== gmk (Guanylate kinase), Bacteroides thetaiotaomicron ==

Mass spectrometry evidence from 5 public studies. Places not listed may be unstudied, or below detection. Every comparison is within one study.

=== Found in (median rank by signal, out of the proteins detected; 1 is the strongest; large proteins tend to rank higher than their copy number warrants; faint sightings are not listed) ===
cultured cells (Bacteroides thetaiotaomicron with Agathobacter rectalis); rank 810 of 2000 (1 study)
cultured cells; rank 940 of 1900 (4 studies, 510 to 1200)

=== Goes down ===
total membrane fraction of Bacteroides thetaiotaomicron VPI-5482 cultured anaerobically in rich medium | bamH deletion vs wild type | 1.5x (n=3)